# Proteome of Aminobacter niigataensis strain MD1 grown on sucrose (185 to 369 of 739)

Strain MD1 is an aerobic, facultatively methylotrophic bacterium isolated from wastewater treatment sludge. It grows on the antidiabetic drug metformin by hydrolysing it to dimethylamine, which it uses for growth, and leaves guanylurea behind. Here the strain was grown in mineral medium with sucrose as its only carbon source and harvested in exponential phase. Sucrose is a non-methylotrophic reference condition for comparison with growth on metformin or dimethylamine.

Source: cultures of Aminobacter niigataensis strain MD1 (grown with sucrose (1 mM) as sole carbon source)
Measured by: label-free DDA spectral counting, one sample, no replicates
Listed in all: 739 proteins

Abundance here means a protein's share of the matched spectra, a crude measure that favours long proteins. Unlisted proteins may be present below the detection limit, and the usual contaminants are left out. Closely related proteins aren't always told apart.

Ribose-phosphate pyrophosphokinase (prs) [A0ABR6KUY9]: 0.14%; Electron transfer flavoprotein alpha subunit (GGQ99_002050) [A0ABR6L2K4]: 0.14%; Invasion protein IalB (GGQ99_003410) [A0ABR6L4V5]: 0.14%; Sporulation protein YlmC with PRC-barrel domain (GGQ99_002206) [A0ABR6L1F7]: 0.14%; Small ribosomal subunit protein uS8 (rpsH) [A0ABR6KZN5]: 0.14%; Protein-disulfide isomerase (GGQ99_003708) [A0ABR6L554]: 0.14%; Large ribosomal subunit protein bL9 (rplI) [A0ABR6L010]: 0.14%; Cysteine synthase A (GGQ99_001185) [A0ABR6KY48]: 0.14%; Cytochrome c1 (GGQ99_000047) [A0ABR6KV52]: 0.14%; Large ribosomal subunit protein bL28 (rpmB) [A0ABR6L0P2]: 0.14%; 3-isopropylmalate dehydratase small subunit (leuD) [A0ABR6L6H0]: 0.13%; Fumarate hydratase class II (fumC) [A0ABR6KZT7]: 0.13%; Acetylornithine deacetylase/succinyl-diaminopimelate desuccinylase-like protein (GGQ99_002855) [A0ABR6L2R7]: 0.13%; 2,3,4,5-tetrahydropyridine-2,6-dicarboxylate N-succinyltransferase (dapD) [A0ABR6L711]: 0.13%; N-acetyl-gamma-glutamyl-phosphate reductase (argC) [A0ABR6KZ91]: 0.13%; 5'-nucleotidase (GGQ99_004556) [A0ABR6L7J3]: 0.13%; Phenylalanine--tRNA ligase beta subunit (pheT) [A0ABR6L3U2]: 0.13%; Small ribosomal subunit protein uS14 (rpsN) [A0ABR6L009]: 0.12%.
Flagellin (GGQ99_004612) [A0ABR6LA49]: 0.12%; Adenylosuccinate synthetase (purA) [A0ABR6L1N8]: 0.12%; Large ribosomal subunit protein uL6 (rplF) [A0ABR6KY97]: 0.12%; Phosphoribosylformylglycinamidine synthase subunit PurL (purL) [A0ABR6KYF3]: 0.12%; Sulfurtransferase (GGQ99_001183) [A0ABR6KYG3]: 0.12%; Murein DD-endopeptidase MepM/ murein hydrolase activator NlpD (GGQ99_001370) [A0ABR6KZ06]: 0.12%; Multiple sugar transport system ATP-binding protein/alpha-glucoside transport system ATP-binding protein (GGQ99_002870) [A0ABR6L2T2]: 0.12%; Trimethylamine monooxygenase (GGQ99_005274) [A0ABR6L9L5]: 0.12%; Peptide/nickel transport system substrate-binding protein (GGQ99_000657) [A0ABR6KWN8]: 0.12%; Adenylosuccinate lyase (GGQ99_001482) [A0ABR6KYZ9]: 0.12%; Alkylation response protein AidB-like acyl-CoA dehydrogenase (GGQ99_004261) [A0ABR6L931]: 0.12%; Glycine dehydrogenase (decarboxylating) (gcvP) [A0ABR6KYA0]: 0.12%; Phasin domain-containing protein (GGQ99_000824) [A0ABR6KX44]: 0.12%; Murein L,D-transpeptidase YcbB/YkuD (GGQ99_001598) [A0ABR6L1H5]: 0.12%; Uracil phosphoribosyltransferase (upp) [A0ABR6L2E2]: 0.12%; 3-hydroxydecanoyl-[acyl-carrier-protein] dehydratase (fabA) [A0ABR6L780]: 0.12%; Peptide/nickel transport system substrate-binding protein (GGQ99_001010) [A0ABR6KXZ7]: 0.12%; Large ribosomal subunit protein bL12 (rplL) [A0ABR6KY07]: 0.12%.
Large ribosomal subunit protein uL22 (rplV) [A0ABR6KXZ5]: 0.12%; 3-oxoacyl-[acyl-carrier-protein] synthase 2 (GGQ99_001848) [A0ABR6L031]: 0.12%; Probable transcriptional regulatory protein GGQ99_002403 (GGQ99_002403) [A0ABR6L1K6]: 0.12%; Electron transfer flavoprotein subunit beta (GGQ99_002049) [A0ABR6L270]: 0.12%; Acyl-CoA reductase-like NAD-dependent aldehyde dehydrogenase (GGQ99_004504) [A0ABR6L7Z1]: 0.12%; Large ribosomal subunit protein uL4 (rplD) [A0ABR6KY60]: 0.11%; Serine--tRNA ligase (serS) [A0ABR6L0U5]: 0.11%; Peptide/nickel transport system substrate-binding protein (GGQ99_004924) [A0ABR6L8K5]: 0.11%; Large ribosomal subunit protein bL21 (rplU) [A0ABR6L2F9]: 0.11%; LemA protein (GGQ99_002621) [A0ABR6L4F5]: 0.11%; Cell cycle response regulator CtrA (GGQ99_004714) [A0ABR6L867]: 0.11%; Autoinducer 2-binding protein LsrB (GGQ99_004131) [A0ABR6L6D0]: 0.11%; Large ribosomal subunit protein uL11 (rplK) [A0ABR6KY12]: 0.11%; Sec translocon accessory complex subunit YajC (GGQ99_001368) [A0ABR6KYP4]: 0.11%; Uncharacterized protein (DUF1330 family) (GGQ99_003215) [A0ABR6L499]: 0.11%; Glutamate dehydrogenase (GGQ99_003403) [A0ABR6L4T5]: 0.11%; Large ribosomal subunit protein uL13 (rplM) [A0ABR6L0V1]: 0.11%; 4-aminobutyrate--pyruvate transaminase (GGQ99_003055) [A0ABR6L3B9]: 0.11%.
Methionine synthase (GGQ99_004530) [A0ABR6L7G9]: 0.11%; Small ribosomal subunit protein uS12 (rpsL) [A0ABR6KY00]: 0.11%; Large ribosomal subunit protein uL29 (rpmC) [A0ABR6KXY7]: 0.11%; Acyl-CoA dehydrogenase (GGQ99_003758) [A0ABR6L5G7]: 0.11%; Electron transfer flavoprotein-ubiquinone oxidoreductase (GGQ99_003560) [A0ABR6L4Q4]: 0.11%; Succinate-semialdehyde dehydrogenase/glutarate-semialdehyde dehydrogenase (GGQ99_000674) [A0ABR6KWP9]: 0.11%; Ancillary SecYEG translocon subunit (GGQ99_003793) [A0ABR6L7P1]: 0.11%; Outer membrane protein OmpA-like peptidoglycan-associated protein (GGQ99_000205) [A0ABR6KVD3]: 0.11%; Homoserine dehydrogenase (GGQ99_001236) [A0ABR6KZZ9]: 0.11%; Cysteine--tRNA ligase (cysS) [A0ABR6L057]: 0.11%; Adenylate kinase (adk) [A0ABR6KXY1]: 0.1%; CspA family cold shock protein (GGQ99_000157) [A0ABR6KX87]: 0.1%; Glycine betaine/proline transport system substrate-binding protein (GGQ99_000009) [A0ABR6KUS4]: 0.1%; Microcin C transport system substrate-binding protein (GGQ99_004400) [A0ABR6L757]: 0.1%; Lysine--tRNA ligase (lysS) [A0ABR6L6Q9]: 0.1%; Outer membrane protein assembly factor BamA (bamA) [A0ABR6KYV9]: 0.1%; NitT/TauT family transport system substrate-binding protein (GGQ99_005253) [A0ABR6L9H9]: 0.1%; Carboxyl-terminal processing protease (GGQ99_002522) [A0ABR6L1T8]: 0.1%.
ATP synthase subunit b (atpF) [A0ABR6L5E2]: 0.1%; Thioredoxin (GGQ99_003242) [A0ABR6L406]: 0.1%; Inorganic pyrophosphatase (ppa) [A0ABR6L256]: 0.1%; Tetratricopeptide (TPR) repeat protein (GGQ99_004484) [A0ABR6L7B7]: 0.1%; Basic membrane lipoprotein Med (Substrate-binding protein (PBP1-ABC) superfamily) (GGQ99_004338) [A0ABR6L6X7]: 0.1%; ferredoxin--NADP(+) reductase (GGQ99_002938) [A0ABR6L366]: 0.1%; Protein-L-isoaspartate O-methyltransferase (GGQ99_001394) [A0ABR6KYR7]: 0.1%; Ornithine cyclodeaminase (GGQ99_002823) [A0ABR6L4Y8]: 0.1%; NAD(P)-dependent dehydrogenase (Short-subunit alcohol dehydrogenase family) (GGQ99_001866) [A0ABR6L1Q5]: 0.097%; L-arabinose-binding periplasmic protein (GGQ99_003944) [A0ABR6L6D7]: 0.097%; Bacterioferritin (GGQ99_002968) [A0ABR6L392]: 0.097%; Amidohydrolase (GGQ99_002001) [A0ABR6L0F0]: 0.097%; Small ribosomal subunit protein uS10 (rpsJ) [A0ABR6KZP8]: 0.097%; Tryptophan synthase beta chain (trpB) [A0ABR6L4B8]: 0.097%; Uncharacterized membrane protein YebE (DUF533 family) (GGQ99_004568) [A0ABR6L7K3]: 0.09%; DUF1849 family protein (GGQ99_000837) [A0ABR6KX57]: 0.09%; Small ribosomal subunit protein bS16 (rpsP) [A0ABR6L6F5]: 0.09%; 2',3'-cyclic-nucleotide 2'-phosphodiesterase/3'-nucleotidase (GGQ99_001176) [A0ABR6KZS9]: 0.09%.
Glycine--tRNA ligase beta subunit (glyS) [A0ABR6L5B1]: 0.09%; 2-isopropylmalate synthase (leuA) [A0ABR6L7Z3]: 0.09%; Octaprenyl-diphosphate synthase (GGQ99_003775) [A0ABR6L5F3]: 0.09%; Threonine synthase (GGQ99_003715) [A0ABR6L592]: 0.09%; Iron(III) transport system substrate-binding protein (GGQ99_002183) [A0ABR6L1B5]: 0.09%; Peptidyl-dipeptidase Dcp (GGQ99_002614) [A0ABR6L239]: 0.09%; 6-phosphogluconate dehydrogenase, decarboxylating (GGQ99_002863) [A0ABR6L2Z6]: 0.09%; ATP-dependent protease ATPase subunit HslU (hslU) [A0ABR6L424]: 0.09%; DUF937 domain-containing protein (GGQ99_003896) [A0ABR6L664]: 0.09%; Branched-chain amino acid transport system substrate-binding protein (GGQ99_002923) [A0ABR6L352]: 0.09%; UDP-N-acetylglucosamine 1-carboxyvinyltransferase (murA) [A0ABR6LBE5]: 0.09%; Ubiquinol-cytochrome c reductase iron-sulfur subunit (GGQ99_000045) [A0ABR6KUW8]: 0.09%; O-succinylhomoserine sulfhydrylase (metZ) [A0ABR6L6X4]: 0.09%; Pseudouridine-5'-phosphate glycosidase (psuG) [A0ABR6KZ13]: 0.09%; DNA-directed RNA polymerase subunit omega (rpoZ) [A0ABR6L2C3]: 0.084%; Large ribosomal subunit protein bL20 (rplT) [A0ABR6L3V6]: 0.084%; Triosephosphate isomerase (tpiA) [A0ABR6KX86]: 0.084%; Sterol carrier protein (GGQ99_004581) [A0ABR6L9X1]: 0.084%.
Osmotically inducible protein OsmC (GGQ99_003482) [A0ABR6L4P4]: 0.084%; 4-hydroxy-tetrahydrodipicolinate synthase (dapA) [A0ABR6L4M7]: 0.084%; Acetoacetyl-CoA reductase (GGQ99_002478) [A0ABR6L1U2]: 0.084%; Alpha-1,4 glucan phosphorylase (HNQ97_005782) [A0ABR6CGC3]: 0.084%; Large ribosomal subunit protein uL23 (rplW) [A0ABR6KXZ1]: 0.084%; NADH-quinone oxidoreductase subunit D (nuoD) [A0ABR6KWK5]: 0.084%; Large ribosomal subunit protein bL25 (rplY) [A0ABR6KUY3]: 0.084%; Branched-chain amino acid transport system substrate-binding protein (GGQ99_003692) [A0ABR6L545]: 0.084%; Peptide/nickel transport system substrate-binding protein (GGQ99_000258) [A0ABR6KVI4]: 0.084%; Carbonic anhydrase (GGQ99_004341) [A0ABR6L6Y2]: 0.084%; Peptide/nickel transport system substrate-binding protein (GGQ99_004120) [A0ABR6L6C5]: 0.084%; Protein HflK (GGQ99_000475) [A0ABR6KW43]: 0.084%; Sulfite reductase (NADPH) hemoprotein beta-component (GGQ99_002838) [A0ABR6L500]: 0.084%; Branched-chain amino acid transport system substrate-binding protein (GGQ99_003551) [A0ABR6L575]: 0.084%; NAD(P)-dependent dehydrogenase (Short-subunit alcohol dehydrogenase family) (GGQ99_004706) [A0ABR6L7Y9]: 0.084%; Hydroxypyruvate reductase (GGQ99_004906) [A0ABR6L918]: 0.077%; Inosine-5'-monophosphate dehydrogenase (guaB) [A0ABR6KZR6]: 0.077%; Multiple sugar transport system substrate-binding protein (GGQ99_001695) [A0ABR6KZL6]: 0.077%.
aminomethyltransferase (GGQ99_001214) [A0ABR6KY87]: 0.077%; Enoyl-CoA hydratase/carnithine racemase (GGQ99_003757) [A0ABR6L5B5]: 0.077%; phosphoserine transaminase (GGQ99_002454) [A0ABR6L3F2]: 0.077%; Phosphomethylpyrimidine synthase (thiC) [A0ABR6L2W1]: 0.077%; AMP nucleosidase (GGQ99_004370) [A0ABR6L729]: 0.077%; Protein-export protein SecB (secB) [A0ABR6L694]: 0.077%; Tryptophan--tRNA ligase (trpS) [A0ABR6L371]: 0.077%; Polar amino acid transport system substrate-binding protein (GGQ99_004028) [A0ABR6L626]: 0.077%; Lipoprotein (GGQ99_003714) [A0ABR6L552]: 0.077%; Flagellin (GGQ99_004607) [A0ABR6L7P2]: 0.077%; Ribonuclease E (rne) [A0ABR6KY40]: 0.077%; Small ribosomal subunit protein bS20 (rpsT) [A0ABR6L9M8]: 0.077%; Alkaline proteinase inhibitor/ Outer membrane lipoprotein Omp19 domain-containing protein (GGQ99_003434) [A0ABR6L4D6]: 0.077%; Protein HflC (GGQ99_000476) [A0ABR6KW46]: 0.077%; Fructose-1,6-bisphosphatase (GGQ99_001235) [A0ABR6KYM7]: 0.077%; Dihydroorotase (GGQ99_001895) [A0ABR6L0L0]: 0.077%; CspA family cold shock protein (GGQ99_000086) [A0ABR6KV16]: 0.077%; GMP synthase [glutamine-hydrolyzing] (guaA) [A0ABR6L630]: 0.077%.
Natural product biosynthesis luciferase-like monooxygenase protein (GGQ99_003935) [A0ABR6L5U5]: 0.071%; Cytochrome c556 (GGQ99_003619) [A0ABR6L5E3]: 0.071%; Choline dehydrogenase-like flavoprotein (GGQ99_000911) [A0ABR6KXE4]: 0.071%; Protein-disulfide isomerase (GGQ99_001404) [A0ABR6KYS6]: 0.071%; Branched-chain amino acid transport system ATP-binding protein (GGQ99_002503) [A0ABR6L1S2]: 0.071%; NBD/HSP70 family sugar kinase (GGQ99_003655) [A0ABR6L531]: 0.071%; 4-methylaminobutanoate oxidase (Formaldehyde-forming) (GGQ99_004330) [A0ABR6L6X2]: 0.071%; Small ribosomal subunit protein bS18 (rpsR) [A0ABR6L003]: 0.071%; Acetylglutamate kinase (argB) [A0ABR6L6Z9]: 0.071%; 2-dehydro-3-deoxy-phosphogluconate aldolase (GGQ99_004565) [A0ABR6L9C1]: 0.071%; Uncharacterized protein (TIGR01244 family) (GGQ99_001729) [A0ABR6KZR9]: 0.071%; General L-amino acid transport system ATP-binding protein (GGQ99_001788) [A0ABR6KZX5]: 0.071%; Glucose-6-phosphate isomerase (pgi) [A0ABR6L9B6]: 0.071%; Cu+-exporting ATPase (GGQ99_003011) [A0ABR6L3C2]: 0.071%; Malonyl CoA-acyl carrier protein transacylase (GGQ99_001851) [A0ABR6L1P3]: 0.071%; Polar amino acid transport system substrate-binding protein (GGQ99_003177) [A0ABR6L3M2]: 0.071%; Protein RecA (recA) [A0ABR6L171]: 0.065%; Polar amino acid transport system substrate-binding protein (GGQ99_003464) [A0ABR6L4G6]: 0.065%.
Large ribosomal subunit protein uL18 (rplR) [A0ABR6KY45]: 0.065%; Penicillin-binding protein 1A (GGQ99_001165) [A0ABR6KY37]: 0.065%; Small ribosomal subunit protein uS9 (rpsI) [A0ABR6L191]: 0.065%; nicotinate-nucleotide diphosphorylase (carboxylating) (GGQ99_001522) [A0ABR6L158]: 0.065%; Peptidyl-prolyl cis-trans isomerase (GGQ99_000930) [A0ABR6KXF8]: 0.065%; Vitamin B12-dependent ribonucleotide reductase (GGQ99_001454) [A0ABR6KYY4]: 0.065%; Secreted protein (GGQ99_001480) [A0ABR6KZ02]: 0.065%; DUF945 domain-containing protein (GGQ99_001610) [A0ABR6KZQ2]: 0.065%; RNA polymerase-binding transcription factor DksA (dksA) [A0ABR6L0B5]: 0.065%; Membrane fusion protein (Multidrug efflux system) (GGQ99_003705) [A0ABR6L558]: 0.065%; Uncharacterized protein (GGQ99_000207) [A0ABR6KVD8]: 0.065%; Ornithine carbamoyltransferase (GGQ99_004244) [A0ABR6L799]: 0.065%; Ribosome-binding ATPase YchF (ychF) [A0ABR6KUY1]: 0.065%; Acetolactate synthase-1/2/3 large subunit (GGQ99_000381) [A0ABR6KXJ4]: 0.065%; Peptide/nickel transport system substrate-binding protein (GGQ99_004289) [A0ABR6L7D8]: 0.065%; Lipid-binding transport protein (Tim44 family) (GGQ99_003290) [A0ABR6L4I5]: 0.065%; Thiazole synthase (thiG) [A0ABR6L0R3]: 0.065%; Succinate dehydrogenase flavoprotein subunit (GGQ99_003474) [A0ABR6L4H8]: 0.065%.
TldD protein (GGQ99_003737) [A0ABR6L593]: 0.065%; Iron-sulfur cluster carrier protein (GGQ99_004311) [A0ABR6L6V2]: 0.065%; proton-translocating NAD(P)(+) transhydrogenase (GGQ99_004878) [A0ABR6L8G8]: 0.065%; CTP synthase (glutamine hydrolyzing) (GGQ99_000873) [A0ABR6KX92]: 0.065%; 3-oxoacyl-[acyl-carrier-protein] synthase II (GGQ99_000670) [A0ABR6KWN9]: 0.065%.